**Protein abundance in human MCF-7 breast cancer cells after 1 h DMSO vehicle [1-227 of 5006]**

MCF-7 is an estrogen receptor-positive breast adenocarcinoma line with luminal epithelial features. These cells received only the DMSO vehicle for one hour and served as the control arm of a study of two PI3K inhibitors. Alpelisib is selective for the p110α isoform, and buparlisib inhibits all class I PI3K isoforms. The study used IMPRINTS-CETSA, a thermal-shift approach in which changes in protein solubility report drug binding and altered interaction states; this list reflects the protein amounts in the cells.

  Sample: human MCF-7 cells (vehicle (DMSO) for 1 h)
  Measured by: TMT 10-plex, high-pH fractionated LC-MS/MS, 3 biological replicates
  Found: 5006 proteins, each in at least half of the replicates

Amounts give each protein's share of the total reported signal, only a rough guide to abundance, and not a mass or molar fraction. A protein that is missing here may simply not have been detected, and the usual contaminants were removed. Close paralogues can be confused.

KRT8 (Keratin, type II cytoskeletal 8) [P05787]: 2.5%; KRT18 (Keratin, type I cytoskeletal 18) [P05783]: 1.6%; ACTB (Actin, cytoplasmic 1) [P60709]: 1.1%; GAPDH (Glyceraldehyde-3-phosphate dehydrogenase) [P04406]: 0.82%; KRT19 (Keratin, type I cytoskeletal 19) [P08727]: 0.8%; HSP90AA1 (Heat shock protein HSP 90-alpha) [P07900]: 0.79%; HSPA8 (Heat shock cognate 71 kDa protein) [P11142]: 0.7%; PKM (Pyruvate kinase PKM) [P14618]: 0.68%; ENO1 (Alpha-enolase) [P06733]: 0.67%; AHNAK (Neuroblast differentiation-associated protein AHNAK) [Q09666]: 0.58%; TUBB4B (Tubulin beta-4B chain) [P68371]: 0.56%.
HSPD1 (60 kDa heat shock protein, mitochondrial) [P10809]: 0.52%; FLNA (Filamin-A) [P21333]: 0.51%; PLEC (Plectin) [Q15149]: 0.5%; EEF2 (Elongation factor 2) [P13639]: 0.48%; ALDOA (Fructose-bisphosphate aldolase A) [P04075]: 0.47%; FASN (Fatty acid synthase) [P49327]: 0.46%; CLTC (Clathrin heavy chain 1) [Q00610]: 0.45%; H2BC18 (Histone H2B type 2-F) [Q5QNW6]: 0.44%; NME2 (Nucleoside diphosphate kinase B) [P22392]: 0.43%; HSP90AB1 (Heat shock protein HSP 90-beta) [P08238]: 0.43%; TUBA1C (Tubulin alpha-1C chain) [Q9BQE3]: 0.41%.
ACTN4 (Alpha-actinin-4) [O43707]: 0.4%; NCL (Nucleolin) [P19338]: 0.38%; PPIA (Peptidyl-prolyl cis-trans isomerase A) [P62937]: 0.37%; PGK1 (Phosphoglycerate kinase 1) [P00558]: 0.36%; HNRNPA2B1 (Heterogeneous nuclear ribonucleoproteins A2/B1) [P22626]: 0.35%; HSPB1 (Heat shock protein beta-1) [P04792]: 0.35%; CFL1 (Cofilin-1) [P23528]: 0.35%; UGDH (UDP-glucose 6-dehydrogenase) [O60701]: 0.34%; P4HB (Protein disulfide-isomerase) [P07237]: 0.32%; FLNB (Filamin-B) [O75369]: 0.31%; PRDX1 (Peroxiredoxin-1) [Q06830]: 0.29%.
NPM1 (Nucleophosmin) [P06748]: 0.29%; HSPA1B (Heat shock 70 kDa protein 1B) [P0DMV9]: 0.29%; TPI1 (Triosephosphate isomerase) [P60174]: 0.28%; YWHAZ (14-3-3 protein zeta/delta) [P63104]: 0.26%; HSPA5 (Endoplasmic reticulum chaperone BiP) [P11021]: 0.26%; STIP1 (Stress-induced-phosphoprotein 1) [P31948]: 0.25%; YWHAG (14-3-3 protein gamma) [P61981]: 0.25%; HSPA9 (Stress-70 protein, mitochondrial) [P38646]: 0.24%; PFN1 (Profilin-1) [P07737]: 0.24%; DSP (Desmoplakin) [P15924]: 0.23%; VCP (Transitional endoplasmic reticulum ATPase) [P55072]: 0.23%.
DYNC1H1 (Cytoplasmic dynein 1 heavy chain 1) [Q14204]: 0.22%; AARS1 (Alanine--tRNA ligase, cytoplasmic) [P49588]: 0.22%; HNRNPU (Heterogeneous nuclear ribonucleoprotein U) [Q00839]: 0.21%; MDH2 (Malate dehydrogenase, mitochondrial) [P40926]: 0.21%; YWHAE (14-3-3 protein epsilon) [P62258]: 0.21%; HNRNPC (Heterogeneous nuclear ribonucleoproteins C1/C2) [P07910]: 0.21%; GDI2 (Rab GDP dissociation inhibitor beta) [P50395]: 0.2%; HNRNPK (Heterogeneous nuclear ribonucleoprotein K) [P61978]: 0.2%; EPPK1 (Epiplakin) [P58107]: 0.2%; FKBP4 (Peptidyl-prolyl cis-trans isomerase FKBP4) [Q02790]: 0.2%; CAND1 (Cullin-associated NEDD8-dissociated protein 1) [Q86VP6]: 0.19%.
CTSD (Cathepsin D) [P07339]: 0.19%; SPTAN1 (Spectrin alpha chain, non-erythrocytic 1) [Q13813]: 0.19%; TRIM28 (Transcription intermediary factor 1-beta) [Q13263]: 0.19%; HSP90B1 (Endoplasmin) [P14625]: 0.19%; EIF4A1 (Eukaryotic initiation factor 4A-I) [P60842]: 0.19%; LMNA (Prelamin-A/C) [P02545]: 0.19%; ATP5F1B (ATP synthase F(1) complex subunit beta, mitochondrial) [P06576]: 0.18%; LMNB1 (Lamin-B1) [P20700]: 0.18%; CCT8 (T-complex protein 1 subunit theta) [P50990]: 0.18%; LRPPRC (Leucine-rich PPR motif-containing protein, mitochondrial) [P42704]: 0.18%; CCT2 (T-complex protein 1 subunit beta) [P78371]: 0.18%.
LDHA (L-lactate dehydrogenase A chain) [P00338]: 0.18%; UBA1 (Ubiquitin-like modifier-activating enzyme 1) [P22314]: 0.18%; ANXA2 (Annexin A2) [P07355]: 0.18%; PDIA4 (Protein disulfide-isomerase A4) [P13667]: 0.17%; PABPC1 (Polyadenylate-binding protein 1) [P11940]: 0.17%; SLC25A5 (ADP/ATP translocase 2) [P05141]: 0.17%; H4C1 (Histone H4) [P62805]: 0.16%; G6PD (Glucose-6-phosphate 1-dehydrogenase) [P11413]: 0.16%; IQGAP1 (Ras GTPase-activating-like protein IQGAP1) [P46940]: 0.16%; ATP5F1A (ATP synthase F(1) complex subunit alpha, mitochondrial) [P25705]: 0.16%; PRKDC (DNA-dependent protein kinase catalytic subunit) [P78527]: 0.16%.
GCN1 (Stalled ribosome sensor GCN1) [Q92616]: 0.16%; RPS27A (Ubiquitin-ribosomal protein eS31 fusion protein) [P62979]: 0.16%; EEF1A1 (Elongation factor 1-alpha 1) [P68104]: 0.15%; EZR (Ezrin) [P15311]: 0.15%; TPM1 (Tropomyosin alpha-1 chain) [P09493]: 0.15%; RPS2 (Small ribosomal subunit protein uS5) [P15880]: 0.15%; ACTC1 (Actin, alpha cardiac muscle 1) [P68032]: 0.15%; MTHFD1 (C-1-tetrahydrofolate synthase, cytoplasmic) [P11586]: 0.15%; TKT (Transketolase) [P29401]: 0.15%; ATIC (Bifunctional purine biosynthesis protein ATIC) [P31939]: 0.15%; DDX5 (Probable ATP-dependent RNA helicase DDX5) [P17844]: 0.15%.
NHERF1 (Na(+)/H(+) exchange regulatory cofactor NHE-RF1) [O14745]: 0.15%; EEF1D (Elongation factor 1-delta) [P29692]: 0.15%; PSME1 (Proteasome activator complex subunit 1) [Q06323]: 0.15%; TPM4 (Tropomyosin alpha-4 chain) [P67936]: 0.15%; CCT5 (T-complex protein 1 subunit epsilon) [P48643]: 0.15%; GPI (Glucose-6-phosphate isomerase) [P06744]: 0.15%; RPL3 (Large ribosomal subunit protein uL3) [P39023]: 0.14%; CALR (Calreticulin) [P27797]: 0.14%; XRCC5 (X-ray repair cross-complementing protein 5) [P13010]: 0.14%; DHX9 (ATP-dependent RNA helicase A) [Q08211]: 0.14%; HSPH1 (Heat shock protein 105 kDa) [Q92598]: 0.14%.
ILF3 (Interleukin enhancer-binding factor 3) [Q12906]: 0.14%; RACK1 (Small ribosomal subunit protein RACK1) [P63244]: 0.14%; H1-3 (Histone H1.3) [P16402]: 0.13%; PA2G4 (Proliferation-associated protein 2G4) [Q9UQ80]: 0.13%; PSAP (Prosaposin) [P07602]: 0.13%; TPR (Nucleoprotein TPR) [P12270]: 0.13%; PCBP1 (Poly(rC)-binding protein 1) [Q15365]: 0.13%; TFRC (Transferrin receptor protein 1) [P02786]: 0.13%; PDIA3 (Protein disulfide-isomerase A3) [P30101]: 0.13%; EEF1G (Elongation factor 1-gamma) [P26641]: 0.13%; S100A11 (Protein S100-A11) [P31949]: 0.13%.
HNRNPM (Heterogeneous nuclear ribonucleoprotein M) [P52272]: 0.13%; COPA (Coatomer subunit alpha) [P53621]: 0.13%; HSPE1 (10 kDa heat shock protein, mitochondrial) [P61604]: 0.13%; VDAC1 (Non-selective voltage-gated ion channel VDAC1) [P21796]: 0.13%; NUMA1 (Nuclear mitotic apparatus protein 1) [Q14980]: 0.13%; DDB1 (DNA damage-binding protein 1) [Q16531]: 0.13%; MYOF (Myoferlin) [Q9NZM1]: 0.13%; CALM1 (Calmodulin-1) [P0DP23]: 0.12%; GSN (Gelsolin) [P06396]: 0.12%; HSPA4 (Heat shock 70 kDa protein 4) [P34932]: 0.12%; PDCD6IP (Programmed cell death 6-interacting protein) [Q8WUM4]: 0.12%.
MYH9 (Myosin-9) [P35579]: 0.12%; TAGLN2 (Transgelin-2) [P37802]: 0.12%; TALDO1 (Transaldolase) [P37837]: 0.12%; AP1B1 (AP-1 complex subunit beta-1) [Q10567]: 0.12%; YWHAQ (14-3-3 protein theta) [P27348]: 0.12%; RPS3 (Small ribosomal subunit protein uS3) [P23396]: 0.12%; RPS3A (Small ribosomal subunit protein eS1) [P61247]: 0.12%; VCL (Vinculin) [P18206]: 0.12%; TLN1 (Talin-1) [Q9Y490]: 0.12%; CSE1L (Exportin-2) [P55060]: 0.11%; SF3B3 (Splicing factor 3B subunit 3) [Q15393]: 0.11%.
RAB1A (Ras-related protein Rab-1A) [P62820]: 0.11%; NPEPPS (Puromycin-sensitive aminopeptidase) [P55786]: 0.11%; TUBB (Tubulin beta chain) [P07437]: 0.11%; H2AX (Histone H2AX) [P16104]: 0.11%; HNRNPL (Heterogeneous nuclear ribonucleoprotein L) [P14866]: 0.11%; PPA1 (Inorganic pyrophosphatase) [Q15181]: 0.11%; HYOU1 (Hypoxia up-regulated protein 1) [Q9Y4L1]: 0.11%; CCT4 (T-complex protein 1 subunit delta) [P50991]: 0.11%; TCP1 (T-complex protein 1 subunit alpha) [P17987]: 0.11%; CAP1 (Adenylyl cyclase-associated protein 1) [Q01518]: 0.11%; PRDX6 (Peroxiredoxin-6) [P30041]: 0.11%.
HNRNPUL2 (Heterogeneous nuclear ribonucleoprotein U-like protein 2) [Q1KMD3]: 0.11%; PARK7 (Parkinson disease protein 7) [Q99497]: 0.11%; TUBA4A (Tubulin alpha-4A chain) [P68366]: 0.11%; FUBP1 (Far upstream element-binding protein 1) [Q96AE4]: 0.11%; TUFM (Elongation factor Tu, mitochondrial) [P49411]: 0.11%; RPS4X (Small ribosomal subunit protein eS4, X isoform) [P62701]: 0.11%; PSMC3 (26S proteasome regulatory subunit 6A) [P17980]: 0.11%; ATP1A1 (Sodium/potassium-transporting ATPase subunit alpha-1) [P05023]: 0.11%; RRBP1 (Ribosome-binding protein 1) [Q9P2E9]: 0.11%; RPL4 (Large ribosomal subunit protein uL4) [P36578]: 0.11%; PFKP (ATP-dependent 6-phosphofructokinase, platelet type) [Q01813]: 0.11%.
CCT3 (T-complex protein 1 subunit gamma) [P49368]: 0.11%; HADHA (Trifunctional enzyme subunit alpha, mitochondrial) [P40939]: 0.1%; PTBP1 (Polypyrimidine tract-binding protein 1) [P26599]: 0.1%; CBX3 (Chromobox protein homolog 3) [Q13185]: 0.1%; KIF5B (Kinesin-1 heavy chain) [P33176]: 0.1%; CRABP2 (Cellular retinoic acid-binding protein 2) [P29373]: 0.1%; AHCY (Adenosylhomocysteinase) [P23526]: 0.1%; HNRNPR (Heterogeneous nuclear ribonucleoprotein R) [O43390]: 0.1%; RPL7 (Large ribosomal subunit protein uL30) [P18124]: 0.1%; DBI (Acyl-CoA-binding protein) [P07108]: 0.1%; IDH1 (Isocitrate dehydrogenase [NADP] cytoplasmic) [O75874]: 0.1%.
PCNA (Proliferating cell nuclear antigen) [P12004]: 0.099%; ACTN1 (Alpha-actinin-1) [P12814]: 0.099%; PRKCSH (Glucosidase 2 subunit beta) [P14314]: 0.099%; EIF5A (Eukaryotic translation initiation factor 5A-1) [P63241]: 0.099%; STAT1 (Signal transducer and activator of transcription 1-alpha/beta) [P42224]: 0.098%; HNRNPA3 (Heterogeneous nuclear ribonucleoprotein A3) [P51991]: 0.097%; RPS8 (Small ribosomal subunit protein eS8) [P62241]: 0.096%; ANXA5 (Annexin A5) [P08758]: 0.095%; KPNB1 (Importin subunit beta-1) [Q14974]: 0.095%; CTTN (Src substrate cortactin) [Q14247]: 0.095%; PPIB (Peptidyl-prolyl cis-trans isomerase B) [P23284]: 0.095%.
SFPQ (Splicing factor, proline- and glutamine-rich) [P23246]: 0.094%; PRPF8 (Pre-mRNA-processing-splicing factor 8) [Q6P2Q9]: 0.094%; SF3B2 (Splicing factor 3B subunit 2) [Q13435]: 0.094%; SND1 (Staphylococcal nuclease domain-containing protein 1) [Q7KZF4]: 0.094%; PEBP1 (Phosphatidylethanolamine-binding protein 1) [P30086]: 0.094%; HNRNPA1 (Heterogeneous nuclear ribonucleoprotein A1) [P09651]: 0.093%; WDR1 (WD repeat-containing protein 1) [O75083]: 0.093%; SSB (Lupus La protein) [P05455]: 0.093%; MAP4 (Microtubule-associated protein 4) [P27816]: 0.093%; NONO (Non-POU domain-containing octamer-binding protein) [Q15233]: 0.093%; RPLP0 (Large ribosomal subunit protein uL10) [P05388]: 0.093%.
RPL6 (Large ribosomal subunit protein eL6) [Q02878]: 0.091%; AGR2 (Anterior gradient protein 2 homolog) [O95994]: 0.091%; RPL5 (Large ribosomal subunit protein uL18) [P46777]: 0.09%; RPS19 (Small ribosomal subunit protein eS19) [P39019]: 0.09%; XRCC6 (X-ray repair cross-complementing protein 6) [P12956]: 0.09%; PAK2 (Serine/threonine-protein kinase PAK 2) [Q13177]: 0.09%; SPTBN1 (Spectrin beta chain, non-erythrocytic 1) [Q01082]: 0.089%; EEF1B2 (Elongation factor 1-beta) [P24534]: 0.088%; CCT6A (T-complex protein 1 subunit zeta) [P40227]: 0.088%; ARF3 (ADP-ribosylation factor 3) [P61204]: 0.088%; CSDE1 (Cold shock domain-containing protein E1) [O75534]: 0.087%.
HNRNPH1 (Heterogeneous nuclear ribonucleoprotein H) [P31943]: 0.086%; VDAC2 (Non-selective voltage-gated ion channel VDAC2) [P45880]: 0.085%; PRDX2 (Peroxiredoxin-2) [P32119]: 0.085%; DDX3X (ATP-dependent RNA helicase DDX3X) [O00571]: 0.085%; HDLBP (Vigilin) [Q00341]: 0.084%; SET (Protein SET) [Q01105]: 0.084%; GMPS (GMP synthase [glutamine-hydrolyzing]) [P49915]: 0.084%; EIF4G1 (Eukaryotic translation initiation factor 4 gamma 1) [Q04637]: 0.084%; HUWE1 (E3 ubiquitin-protein ligase HUWE1) [Q7Z6Z7]: 0.084%; SNRNP200 (U5 small nuclear ribonucleoprotein 200 kDa helicase) [O75643]: 0.083%; TPD52L2 (Tumor protein D54) [O43399]: 0.083%.
HDGF (Hepatoma-derived growth factor) [P51858]: 0.082%; PSMC2 (26S proteasome regulatory subunit 7) [P35998]: 0.082%; RPL7A (Large ribosomal subunit protein eL8) [P62424]: 0.082%; EFTUD2 (116 kDa U5 small nuclear ribonucleoprotein component) [Q15029]: 0.082%; IDH2 (Isocitrate dehydrogenase [NADP], mitochondrial) [P48735]: 0.082%; PSMA6 (Proteasome subunit alpha type-6) [P60900]: 0.081%; RBMX (RNA-binding motif protein, X chromosome) [P38159]: 0.081%; MATR3 (Matrin-3) [P43243]: 0.081%; ECHS1 (Enoyl-CoA hydratase, mitochondrial) [P30084]: 0.081%; MYH14 (Myosin-14) [Q7Z406]: 0.081%; EIF3B (Eukaryotic translation initiation factor 3 subunit B) [P55884]: 0.08%.
GSPT1 (Eukaryotic peptide chain release factor GTP-binding subunit ERF3A) [P15170]: 0.08%; ACLY (ATP-citrate synthase) [P53396]: 0.08%; CLIC1 (Chloride intracellular channel protein 1) [O00299]: 0.079%; PGD (6-phosphogluconate dehydrogenase, decarboxylating) [P52209]: 0.079%; PRMT1 (Protein arginine N-methyltransferase 1) [Q99873]: 0.078%; RPLP2 (Large ribosomal subunit protein P2) [P05387]: 0.078%; NASP (Nuclear autoantigenic sperm protein) [P49321]: 0.078%.

Keratins 8 and 18 lead the list, and keratin 19 is also near the top, as expected for a luminal breast carcinoma line. Alongside them are actin, glycolytic enzymes (GAPDH, PKM, ENO1, ALDOA), and HSP90 and HSP70 chaperones. Fatty acid synthase also ranks high, in line with the lipogenic metabolism of this cell line.